## SMIM20, Small integral membrane protein 20, Sus scrofa

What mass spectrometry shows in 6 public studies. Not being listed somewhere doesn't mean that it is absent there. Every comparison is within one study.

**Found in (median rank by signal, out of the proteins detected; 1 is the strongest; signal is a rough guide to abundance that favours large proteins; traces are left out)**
heart left ventricle — rank 660 of 3500 (1 study)
skeletal muscle — rank 1000 of 3000 (1 study)
liver — rank 1700 of 5600 (1 study)
pancreas — rank 2000 of 6000 (1 study)
heart — rank 1600 of 2400 (1 study)
pituitary gland — rank 3100 of 6400 (1 study)